## CMK1, Calcium/calmodulin-dependent protein kinase I, Saccharomyces cerevisiae [P27466]

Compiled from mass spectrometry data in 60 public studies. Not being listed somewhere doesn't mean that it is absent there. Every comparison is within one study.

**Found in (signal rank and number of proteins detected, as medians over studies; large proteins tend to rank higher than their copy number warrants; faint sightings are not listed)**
* colonies	rank 820 of 2500 (1 study)
* cultured cells	rank 1400 of 3400 (54 studies, middle half 990 to 1800)

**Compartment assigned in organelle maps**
* cytosol	yeast cells

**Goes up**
* stationary phase vs logarithmic phase, both in YPD medium — Saccharomyces cerevisiae cells — 11-fold (n=2)
* tunicamycin (4 h) vs untreated — wild-type Saccharomyces cerevisiae cells grown in SCD medium — 2.6-fold (n=4)
* tunicamycin (4 h) vs untreated, in rpn4 deletion cells — wild-type Saccharomyces cerevisiae cells grown in SCD medium — 1.9-fold (n=4)
* ups1Δ vs wild type — Saccharomyces cerevisiae cells grown in synthetic complete glucose medium — 1.8-fold (n=4)
* Zeocin vs untreated, in wild-type cells — chromatin fraction of alpha-factor G1-arrested Saccharomyces cerevisiae cells — 1.4-fold (n=3)
* 2 h glycerol at 37°C vs glucose, wild type — Saccharomyces cerevisiae BY4741 cells — 1.6-fold (n=4)
* desiccated and rehydrated soluble fraction vs total lysate — clarified lysate of Saccharomyces cerevisiae BY4742 cells from log-phase culture — 1.7-fold (n=3)
* ethanol vs glucose as carbon source, wild type — Saccharomyces cerevisiae cells — 12-fold (n=4)

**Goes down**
* 2 h recovery vs YPE growth, wild type — Saccharomyces cerevisiae cells — 1.7-fold (n=3)
* spe1 deletion vs wild type, both under 6 h nitrogen starvation — Saccharomyces cerevisiae BY4741 yeast cells — 1.8-fold (n=4)
* atg13 deletion vs wild type, both under nitrogen starvation — Saccharomyces cerevisiae W303-derived yeast cells — 1.5-fold (n=3)

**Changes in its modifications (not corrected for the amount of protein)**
* S11 phosphorylation (P27466): nitrogen starvation vs exponential growth, wild type — Saccharomyces cerevisiae wild-type cells grown in synthetic dextrose complete medium — 1.5-fold higher (n=6)
* S11 phosphorylation (P27466): starvation vs exponential growth — Saccharomyces cerevisiae BY4741 cells — 10-fold higher (n=2)
* S349 phosphorylation (P27466): starvation vs exponential growth — Saccharomyces cerevisiae BY4741 cells — 18-fold higher (n=2)
* S417 phosphorylation (P27466): heat shock vs exponential growth, both untreated — Saccharomyces cerevisiae cells grown in SD medium — 1.8-fold lower (n=3)
* S417 phosphorylation (P27466): starvation vs exponential growth — Saccharomyces cerevisiae BY4741 cells — 1.9-fold higher (n=2)
* S418 phosphorylation (P27466): 8 days of starvation vs exponential growth, both untreated — Saccharomyces cerevisiae cells grown in SD medium — 5.8-fold higher (n=3)
* S418 phosphorylation (P27466): heat shock vs exponential growth, both untreated — Saccharomyces cerevisiae cells grown in SD medium — 2-fold higher (n=3)
* S418 phosphorylation (P27466): starvation vs exponential growth — Saccharomyces cerevisiae BY4741 cells — 4.5-fold higher (n=2)
* S420 phosphorylation (P27466): rim15 deletion vs wild type, both treated with rapamycin for 1 h — Saccharomyces cerevisiae cells grown in synthetic dextrose complete medium — 2.5-fold lower (n=3)
* S420 phosphorylation (P27466): PKA inhibitor vs untreated, in exponential growth — Saccharomyces cerevisiae cells grown in SD medium — 2.1-fold higher (n=3)
* S420 phosphorylation (P27466): starvation vs exponential growth — Saccharomyces cerevisiae BY4741 cells — 12-fold higher (n=2)
* S429 phosphorylation (P27466): 8 days of starvation vs exponential growth, both untreated — Saccharomyces cerevisiae cells grown in SD medium — 2-fold lower (n=3)
* S429 phosphorylation (P27466): starvation vs exponential growth — Saccharomyces cerevisiae BY4741 cells — 1.8-fold higher (n=2)